## SCO4651 – Putative lipoprotein SCO4651, Streptomyces coelicolor

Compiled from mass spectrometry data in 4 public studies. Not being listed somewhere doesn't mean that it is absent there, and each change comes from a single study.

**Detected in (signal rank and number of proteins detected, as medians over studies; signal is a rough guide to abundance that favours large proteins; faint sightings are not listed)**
- cultured cells | #870 of 1700 (3 studies, 690 to 1400)

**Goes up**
- mycelium of Streptomyces coelicolor M145 from batch fermentations | 41 h vs 29 h after inoculation (after vs before phosphate depletion) | 9.7-fold (n=3)
- Streptomyces coelicolor colonies grown on SFM agar | strain 2H1A vs wild type | 2.6-fold (n=3)
- Streptomyces coelicolor colonies grown on SFM agar | strain 2H1I vs wild type | 2.8-fold (n=3)
- Streptomyces coelicolor colonies grown on SFM agar | strain 8H1B vs wild type | 2.3-fold (n=3)
- Streptomyces coelicolor colonies grown on SFM agar | strain 9H1A vs wild type | 2.7-fold (n=3)
- Streptomyces coelicolor colonies grown on SFM agar | strain 9H1B vs wild type | 2.2-fold (n=3)
- 70S ribosome fractions from wild-type Streptomyces coelicolor A3(2) cells | tetracycline (0.25 µg/ml, 2 h) vs untreated, in wild type | 4-fold (n=4)

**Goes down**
- 70S ribosome fractions from Streptomyces coelicolor A3(2) wblC deletion mutant cells vs 70S ribosome fractions from wild-type Streptomyces coelicolor A3(2) cells | wblC deletion vs wild type, both treated with tetracycline | 3.8-fold (n=4)